FKBP16-3 Peptidyl-prolyl cis-trans isomerase FKBP16-3, chloroplastic in Arabidopsis thaliana

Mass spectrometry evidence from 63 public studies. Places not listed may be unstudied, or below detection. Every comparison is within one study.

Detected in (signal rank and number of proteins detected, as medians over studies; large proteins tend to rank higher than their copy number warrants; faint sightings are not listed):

- leaf | no. 460 of 2300 (16 studies, middle half 360 to 540)
- rosette | no. 610 of 3100 (4 studies, 340 to 1500)
- shoot | no. 1000 of 4100 (4 studies, 490 to 1300)
- seedling | no. 1000 of 4100 (18 studies, middle half 520 to 1200)
- seedling (Arabidopsis thaliana with Actinacidiphila cocklensis) | no. 840 of 2400 (1 study)
- whole plant | no. 1200 of 4600 (5 studies, 160 to 1700)
- leaf epidermis (Arabidopsis thaliana with Fusarium graminearum) | no. 1100 of 3600 (1 study)
- seedling (Arabidopsis thaliana with Actinacidiphila bryophytorum) | no. 940 of 2400 (1 study)
- leaf epidermis | no. 1200 of 3700 (1 study)
- dry seed | no. 1100 of 2800 (1 study)
- seed | no. 2500 of 7800 (1 study)
- root | no. 2000 of 4500 (3 studies, 1600 to 3800)

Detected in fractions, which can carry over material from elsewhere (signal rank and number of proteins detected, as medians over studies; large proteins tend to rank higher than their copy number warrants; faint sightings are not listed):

- shoot, thylakoids | no. 120 of 2600 (1 study)
- leaf apoplast, apoplastic fluid (Arabidopsis thaliana with Albugo laibachii) | no. 290 of 2000 (1 study)
- chloroplasts | no. 400 of 3700 (1 study)
- leaf, thylakoid membranes | no. 220 of 1100 (3 studies, 140 to 460)
- leaf, chloroplasts | no. 290 of 1400 (1 study)
- leaf apoplast, apoplastic fluid | no. 290 of 1400 (2 studies, 280 to 300)
- leaf, soluble fraction | no. 360 of 2000 (2 studies, 220 to 490)
- leaf apoplast, apoplastic fluid (Arabidopsis thaliana with Albugo candida) | no. 400 of 2000 (1 study)
- seed, monosomes | no. 730 of 6300 (1 study)

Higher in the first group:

- seeds of Arabidopsis thaliana Col-0; 72 h vs 48 h after imbibition: 7.6× (n=3)
- whole seedlings of Arabidopsis thaliana Col-0 grown 3 days in the dark; 24 h white light vs 0 h (etiolated): 2.6× (n=3)
- whole seedlings of Arabidopsis thaliana Col-0 grown 3 days in the dark; 48 h white light vs 0 h (etiolated): 3.8× (n=3)
- whole seedlings of Arabidopsis thaliana Col-0 grown 3 days in the dark; 72 h white light vs 0 h (etiolated): 4× (n=3)
- whole seedlings of Arabidopsis thaliana Col-0 grown 3 days in the dark; 96 h white light vs 0 h (etiolated): 4.3× (n=3)

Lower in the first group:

- leaves of mature rosette of Arabidopsis thaliana; ciaf1-1 mutant vs wild type Col-0: 1.4× (n=2)
- leaves of 28-day-old Arabidopsis thaliana plants; pNHP1 line vs wild type: 1.6× (n=3)
- leaves of 28-day-old Arabidopsis thaliana plants; pNHP2 line vs wild type: 1.6× (n=3)
- apoplastic cell wall-associated proteins extracted with CaCl2 from rosettes of Arabidopsis thaliana accession Col-0; cold acclimation vs non-acclimated: 1.9× (n=4)
- seedlings of Arabidopsis thaliana Col-0; gun1-101 clpc1 double mutant (20 days) vs wild type (11 days): 1.8× (n=3)
- seedlings of Arabidopsis thaliana Col-0; 150 mM NaCl for 2 days vs untreated, in Col-0: 3.6× (n=3)
- rof1 rof2 double mutant Arabidopsis thaliana seedlings vs wild-type Arabidopsis thaliana seedlings; rof1 rof2 double mutant vs wild type, both at 22 °C: 2.9× (n=3)
- whole Arabidopsis thaliana plants; var1-1 mutant vs wild type, under cold stress at 12 °C: 17× (n=3)
- shoots of 14-day-old Arabidopsis thaliana seedlings grown on MS Gelzan plates; proUBQ10::sfGFP-MfnG (OMY-producing) vs wild type: 1.9× (n=3)
- Arabidopsis thaliana plants; nitrogen starvation vs control with nitrogen, in atg5 knockout: 1.8× (n=4)
- Arabidopsis thaliana plants; carbon starvation vs control with carbon, in atg8 nine-gene mutant: 1.8× (n=4)